Proximity partners of the p53 isoform TAp53β in human U2OS cells (TurboID labelling) (rows 1–227 of 454)

TAp53β keeps the full p53 N-terminus, including the transactivation domains and the complete DNA-binding domain, but an alternative β C-terminus replaces the oligomerization and regulatory regions. The isoform was fused to the TurboID biotin ligase and expressed from a tetracycline-inducible locus in human U2OS osteosarcoma cells. Biotinylated proteins were captured on streptavidin beads 24 h after induction and compared with pull-downs from cells expressing TurboID alone. The capture identifies proteins in close proximity to the bait, not only direct binders.

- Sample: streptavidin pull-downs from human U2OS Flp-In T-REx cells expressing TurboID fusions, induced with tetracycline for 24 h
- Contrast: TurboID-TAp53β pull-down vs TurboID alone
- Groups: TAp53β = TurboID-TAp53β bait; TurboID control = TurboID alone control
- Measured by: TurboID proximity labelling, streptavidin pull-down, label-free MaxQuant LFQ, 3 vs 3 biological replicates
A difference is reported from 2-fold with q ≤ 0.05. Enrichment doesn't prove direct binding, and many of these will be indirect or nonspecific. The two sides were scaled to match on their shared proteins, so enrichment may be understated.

Of 2346 proteins tested, 454 were enriched.

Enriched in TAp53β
symbol	description	fold change	consistent replicates	q
GTF3C4	General transcription factor 3C polypeptide 4	26x	3/3	0.003
SUPT6H	Transcription elongation factor SPT6	19x	3/3	0.0001
ZC3H13	Zinc finger CCCH domain-containing protein 13	19x	3/3	0.0001
RNF40	E3 ubiquitin-protein ligase BRE1B	16x	3/3	0.0003
RPA2	Replication protein A 32 kDa subunit	15x	3/3	0.0002
CDC73	Parafibromin	14x	2/2	0.0003
TRMT6	tRNA (adenine(58)-N(1))-methyltransferase non-catalytic subunit TRM6	13x	3/3	0.0001
STAG1	Cohesin subunit SA-1	12x	3/3	0.0009
HTATSF1	17S U2 SnRNP complex component HTATSF1	12x	3/3	0.0003
DIS3	Exosome complex exonuclease RRP44	12x	3/3	0.0001
BTAF1	TATA-binding protein-associated factor 172	11x	3/3	0.0002
VIRMA	Protein virilizer homolog	11x	3/3	9e-05
RPA1	Replication protein A 70 kDa DNA-binding subunit	10x	3/3	0.04
IRF2BP2	Interferon regulatory factor 2-binding protein 2	10x	3/3	0.002
HEXIM1	Protein HEXIM1	10x	3/3	0.004
CSTF1	Cleavage stimulation factor subunit 1	9.1x	3/3	0.0002
RBM6	RNA-binding protein 6	8.9x	3/3	0.001
PAPSS1	Bifunctional 3'-phosphoadenosine 5'-phosphosulfate synthase 1	8.9x	3/3	0.0007
RECQL	ATP-dependent DNA helicase Q1	8.8x	3/3	0.002
GTF2F2	General transcription factor IIF subunit 2	8.6x	3/3	9e-05
SAP130	Histone deacetylase complex subunit SAP130	8.5x	3/3	0.001
CREBBP	CREB-binding protein	8.4x	3/3	0.0001
ESF1	ESF1 homolog	8.2x	3/3	0.0005
MNAT1	CDK-activating kinase assembly factor MAT1	8x	3/3	0.002
TPR	Nucleoprotein TPR	8x	3/3	0.0002
PSIP1	PC4 and SFRS1-interacting protein	7.9x	3/3	0.0003
XRCC5	X-ray repair cross-complementing protein 5	7.7x	3/3	0.0002
TRIM28	Transcription intermediary factor 1-beta	7.7x	3/3	9e-05
PPM1G	Protein phosphatase 1G	7.6x	3/3	0.0001
XRCC6	X-ray repair cross-complementing protein 6	7.6x	3/3	0.0002
HAT1	Histone acetyltransferase type B catalytic subunit	7.6x	3/3	0.0003
DDX42	ATP-dependent RNA helicase DDX42	7.5x	3/3	0.0006
FAM50A/FAM50B	Protein FAM50A	7.5x	3/3	0.0001
GTF2E1	General transcription factor IIE subunit 1	7.4x	3/3	0.001
SLC4A1AP	Kanadaptin	7.4x	3/3	0.001
USP5	Ubiquitin carboxyl-terminal hydrolase 5	7.3x	3/3	0.0003
ZC3H4	Zinc finger CCCH domain-containing protein 4	7.3x	3/3	0.0002
RNF20	E3 ubiquitin-protein ligase BRE1A	7.2x	3/3	0.0002
JCAD	Junctional cadherin 5-associated protein	7x	3/3	0.003
NCBP1	Nuclear cap-binding protein subunit 1	7x	3/3	0.0007
CSTF3	Cleavage stimulation factor subunit 3	7x	3/3	0.0002
RPA3	Replication protein A 14 kDa subunit	6.6x	3/3	0.004
NPM3	Nucleoplasmin-3	6.6x	3/3	0.0007
FUS	RNA-binding protein FUS	6.5x	3/3	0.0001
RNMT	mRNA cap guanine-N(7) methyltransferase	6.5x	3/3	0.0004
NASP	Nuclear autoantigenic sperm protein	6.5x	3/3	0.0002
HNRNPA3	Heterogeneous nuclear ribonucleoprotein A3	6.3x	3/3	0.0001
HNRNPA1/HNRNPA1L2/HNRNPA1L3	Heterogeneous nuclear ribonucleoprotein A1	6.3x	3/3	0.0001
NBN	Nibrin	6.1x	3/3	0.003
ZMYM2	Zinc finger MYM-type protein 2	5.9x	3/3	0.0003
ILKAP	Integrin-linked kinase-associated serine/threonine phosphatase 2C	5.8x	3/3	0.007
TRIM33	E3 ubiquitin-protein ligase TRIM33	5.6x	3/3	0.0001
NELFA	Negative elongation factor A	5.6x	3/3	0.005
WBP11	WW domain-binding protein 11	5.6x	3/3	0.0006
CCAR1	Cell division cycle and apoptosis regulator protein 1	5.5x	3/3	0.001
CWC27	Spliceosome-associated protein CWC27 homolog	5.5x	3/3	0.0006
HNRNPUL1	Heterogeneous nuclear ribonucleoprotein U-like protein 1	5.5x	3/3	0.0001
RBM27	RNA-binding protein 27	5.5x	3/3	0.0001
EXOSC7	Exosome complex component RRP42	5.5x	3/3	0.0003
MED6	Mediator of RNA polymerase II transcription subunit 6	5.4x	3/3	0.0003
GPKOW	G-patch domain and KOW motifs-containing protein	5.3x	3/3	0.0003
TSR1	Pre-rRNA-processing protein TSR1 homolog	5.3x	3/3	0.002
LEMD3	Inner nuclear membrane protein Man1	5.2x	3/3	0.0008
ACTR8	Actin-related protein 8	5.2x	3/3	0.001
RBM12	RNA-binding protein 12	5.1x	3/3	0.0004
PCNP	PEST proteolytic signal-containing nuclear protein	5.1x	3/3	0.0002
PUS7	Pseudouridylate synthase 7 homolog	5.1x	3/3	0.0002
STRBP	Spermatid perinuclear RNA-binding protein	5.1x	3/3	0.001
GTF3C1	General transcription factor 3C polypeptide 1	5x	3/3	0.0001
PAPSS2	Bifunctional 3'-phosphoadenosine 5'-phosphosulfate synthase 2	5x	3/3	0.006
SRCAP	Helicase SRCAP	4.9x	3/3	0.01
HNRNPA2B1	Heterogeneous nuclear ribonucleoproteins A2/B1	4.9x	3/3	0.0002
CDKN2AIP	CDKN2A-interacting protein	4.8x	3/3	0.0001
SLTM	SAFB-like transcription modulator	4.8x	3/3	0.0001
WDR55	WD repeat-containing protein 55	4.8x	3/3	0.0001
WDR43	WD repeat-containing protein 43	4.8x	3/3	0.0004
CSRP1	Cysteine and glycine-rich protein 1	4.8x	2/2	0.001
ATN1	Atrophin-1	4.7x	3/3	0.0003
MED8	Mediator of RNA polymerase II transcription subunit 8	4.7x	3/3	0.0006
FANCI	Fanconi anemia group I protein	4.7x	3/3	0.01
PSME3IP1	PSME3-interacting protein	4.7x	2/2	0.0005
IK	Protein Red	4.6x	3/3	0.0006
RBBP7	Histone-binding protein RBBP7	4.6x	3/3	0.0001
SFSWAP	Splicing factor, suppressor of white-apricot homolog	4.5x	3/3	0.0003
DHX16	Pre-mRNA-splicing factor ATP-dependent RNA helicase DHX16	4.5x	3/3	0.0002
SFPQ	Splicing factor, proline- and glutamine-rich	4.5x	3/3	0.0003
MED17	Mediator of RNA polymerase II transcription subunit 17	4.5x	3/3	0.001
KHSRP	Far upstream element-binding protein 2	4.5x	3/3	0.0002
BUB3	Mitotic checkpoint protein BUB3	4.4x	3/3	0.0006
FUBP1	Far upstream element-binding protein 1	4.4x	3/3	0.001
HNRNPL	Heterogeneous nuclear ribonucleoprotein L	4.4x	3/3	0.0006
MED22	Mediator of RNA polymerase II transcription subunit 22	4.3x	2/2	0.002
SAFB2	Scaffold attachment factor B2	4.3x	3/3	0.0002
PRCC	Proline-rich protein PRCC	4.3x	3/3	0.0003
THOC7	THO complex subunit 7	4.3x	3/3	0.001
MSH3	DNA mismatch repair protein Msh3	4.2x	3/3	0.002
ZNF131	Zinc finger protein 131	4.2x	3/3	0.002
AASDHPPT	L-aminoadipate-semialdehyde dehydrogenase-phosphopantetheinyl transferase	4.2x	3/3	0.0003
INTS3	Integrator complex subunit 3	4.2x	3/3	0.0003
SART3	Spliceosome associated factor 3, U4/U6 recycling protein	4.1x	3/3	0.0001
MED1	Mediator of RNA polymerase II transcription subunit 1	4x	3/3	0.0002
NPM1	Nucleophosmin	4x	3/3	0.04
MAGOH/MAGOHB	Protein mago nashi homolog	4x	3/3	0.001
ZCCHC8	Zinc finger CCHC domain-containing protein 8	4x	3/3	0.0005
DFFA	DNA fragmentation factor subunit alpha	4x	3/3	0.0003
TCERG1	Transcription elongation regulator 1	4x	3/3	0.0001
SIN3A	Paired amphipathic helix protein Sin3a	3.9x	3/3	0.0001
CUL4B	Cullin-4B	3.9x	3/3	0.0004
PDS5A	Sister chromatid cohesion protein PDS5 homolog A	3.9x	3/3	0.0003
YLPM1	YLP motif-containing protein 1	3.9x	3/3	0.0002
SAFB	Scaffold attachment factor B1	3.9x	3/3	0.0003
GLYR1	Cytokine-like nuclear factor N-PAC	3.8x	3/3	0.0004
NOSIP	Nitric oxide synthase-interacting protein	3.8x	3/3	0.001
INTS6	Integrator complex subunit 6	3.8x	3/3	0.0005
CTDP1	RNA polymerase II subunit A C-terminal domain phosphatase	3.8x	3/3	0.0006
SRFBP1	Serum response factor-binding protein 1	3.8x	3/3	0.0008
NELFE	Negative elongation factor E	3.8x	2/2	0.0006
TADA3	Transcriptional adapter 3	3.8x	3/3	0.004
NUDT21	Cleavage and polyadenylation specificity factor subunit 5	3.7x	3/3	0.0002
TXNRD1	Thioredoxin reductase 1, cytoplasmic	3.7x	3/3	0.0002
HNRNPD	Heterogeneous nuclear ribonucleoprotein D0	3.7x	3/3	0.0003
RBM10	RNA-binding protein 10	3.7x	3/3	0.0003
MPHOSPH10	U3 small nucleolar ribonucleoprotein protein MPP10	3.7x	3/3	0.0005
BMS1	Ribosome biogenesis protein BMS1 homolog	3.7x	3/3	0.0003
MBD3	Methyl-CpG-binding domain protein 3	3.7x	3/3	0.02
EXOSC6	Exosome complex component MTR3	3.7x	3/3	0.002
NOL6	Nucleolar protein 6	3.7x	3/3	0.0003
CCNK	Cyclin-K	3.6x	3/3	0.04
TSN	Translin	3.6x	3/3	0.0002
ACLY	ATP-citrate synthase	3.6x	3/3	0.0005
BOD1L1	Biorientation of chromosomes in cell division protein 1-like 1	3.6x	3/3	0.002
PELP1	Proline-, glutamic acid- and leucine-rich protein 1	3.6x	3/3	0.0002

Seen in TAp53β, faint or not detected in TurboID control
gene name	name	replicates detected
TP53	Cellular tumor antigen p53	3/3
HMGB1/HMGB1P1	High mobility group protein B1	3/3
BLTP2	Bridge-like lipid transfer protein family member 2	3/3
HDGFL2	Hepatoma-derived growth factor-related protein 2	3/3
RBM5	RNA-binding protein 5	3/3
ZNF207	BUB3-interacting and GLEBS motif-containing protein ZNF207	3/3
CIAPIN1	Anamorsin	3/3
MECP2	Methyl-CpG-binding protein 2	3/3
API5	Apoptosis inhibitor 5	3/3
DNAJC17	DnaJ homolog subfamily C member 17	3/3
SMAP	Small acidic protein	3/3
SCAF4	SR-related and CTD-associated factor 4	3/3
CCNT2	Cyclin-T2	3/3
PPP4R2	Serine/threonine-protein phosphatase 4 regulatory subunit 2	3/3
GTF2E2	Transcription initiation factor IIE subunit beta	3/3
JUND	Transcription factor JunD	3/3
SEPHS1	Selenide, water dikinase 1	3/3
CWF19L1	CWF19-like protein 1	3/3
HMGB2	High mobility group protein B2	3/3
CFDP1	Craniofacial development protein 1	3/3
RTF1	RNA polymerase-associated protein RTF1 homolog	3/3
ATF2	Cyclic AMP-dependent transcription factor ATF-2	3/3
ENSA	Alpha-endosulfine	3/3
HNRNPUL2	Heterogeneous nuclear ribonucleoprotein U-like protein 2	3/3
DSN1	Kinetochore-associated protein DSN1 homolog	3/3
POLDIP3	Polymerase delta-interacting protein 3	3/3
ARID4B	AT-rich interactive domain-containing protein 4B	3/3
CDC23	Cell division cycle protein 23 homolog	3/3
SAMHD1	Deoxynucleoside triphosphate triphosphohydrolase SAMHD1	3/3
TGIF2LX/TGIF2LY	Homeobox protein TGIF2LX	3/3
SNX5	Sorting nexin-5	3/3
PPP4R3A	Serine/threonine-protein phosphatase 4 regulatory subunit 3A	3/3
HMCES	Abasic site processing protein HMCES	3/3
NCBP2	Nuclear cap-binding protein subunit 2	3/3
PPWD1	Peptidylprolyl isomerase domain and WD repeat-containing protein 1	3/3
PPIL4	Peptidyl-prolyl cis-trans isomerase-like 4	3/3
ZMYND8	MYND-type zinc finger-containing chromatin reader ZMYND8	3/3
EDF1	Endothelial differentiation-related factor 1	3/3
ARPC4	Actin-related protein 2/3 complex subunit 4	3/3
IMP4	U3 small nucleolar ribonucleoprotein protein IMP4	3/3
UBN2	Ubinuclein-2	3/3
ZHX2	Zinc fingers and homeoboxes protein 2	3/3
BMI1	Polycomb complex protein BMI-1	3/3
GTF2F1	General transcription factor IIF subunit 1	3/3
SMAP1	Stromal membrane-associated protein 1	3/3
PHAX	Phosphorylated adapter RNA export protein	3/3
C18orf21	UPF0711 protein C18orf21	3/3
RFX5	DNA-binding protein RFX5	3/3
LIG1	DNA ligase 1	3/3
TRMT1	tRNA (guanine(26)-N(2))-dimethyltransferase	3/3
VPS72	Vacuolar protein sorting-associated protein 72 homolog	3/3
HSF1	Heat shock factor protein 1	3/3
RECQL5	ATP-dependent DNA helicase Q5	3/3
SSB	Lupus La protein	3/3
POLR2I	DNA-directed RNA polymerase II subunit RPB9	3/3
ELAVL1	ELAV-like protein 1	3/3
HINT1	Adenosine 5'-monophosphoramidase HINT1	3/3
L3MBTL3	Lethal(3)malignant brain tumor-like protein 3	3/3
AFF1	AF4/FMR2 family member 1	3/3
SCML2	Sex comb on midleg-like protein 2	3/3
TSPYL1	Testis-specific Y-encoded-like protein 1	3/3
MDM2	E3 ubiquitin-protein ligase Mdm2	3/3
NRBF2	Nuclear receptor-binding factor 2	3/3
ING1	Inhibitor of growth protein 1	3/3
MAPRE1	Microtubule-associated protein RP/EB family member 1	3/3
SLC25A19	Mitochondrial thiamine pyrophosphate carrier	3/3
TSNAX	Translin-associated protein X	3/3
TERF2	Telomeric repeat-binding factor 2	3/3
PPM1D	Protein phosphatase 1D	3/3
CRIP2	Cysteine-rich protein 2	3/3
FAM98B	Protein FAM98B	3/3
DGAT1	Diacylglycerol O-acyltransferase 1	3/3
PARN	Poly(A)-specific ribonuclease PARN	3/3
DMTN	Dematin	3/3
PWP2	Periodic tryptophan protein 2 homolog	3/3
RANBP3	Ran-binding protein 3	3/3
EP300	Histone acetyltransferase p300	3/3
DNMT1	DNA (cytosine-5)-methyltransferase 1	3/3
FOXP4	Forkhead box protein P4	3/3
GID8	Glucose-induced degradation protein 8 homolog	3/3
RCC2	Protein RCC2	3/3
ACOT1	Acyl-coenzyme A thioesterase 1	3/3
PHC2	Polyhomeotic-like protein 2	3/3
MGST1	Microsomal glutathione S-transferase 1	3/3
BANF1	Barrier-to-autointegration factor	3/3
NCOA2	Nuclear receptor coactivator 2	3/3
NSD3	Histone-lysine N-methyltransferase NSD3	3/3
PPME1	Protein phosphatase methylesterase 1	3/3
PIP4K2C	Phosphatidylinositol 5-phosphate 4-kinase type-2 gamma	3/3
MSL1	Male-specific lethal 1 homolog	3/3
ZSCAN18	Zinc finger and SCAN domain-containing protein 18	3/3
TALDO1	Transaldolase	3/3
NUDCD1	NudC domain-containing protein 1	3/3
PPP1R8	Nuclear inhibitor of protein phosphatase 1	3/3
MORC2	ATPase MORC2	3/3

Enriched proteins are mainly nuclear, including the replication protein A subunits RPA1 and RPA2, the coactivator CREBBP, and transcription machinery such as GTF2F2, MNAT1 and SUPT6H. CREBBP is a known partner of the p53 transactivation domain, which this isoform retains.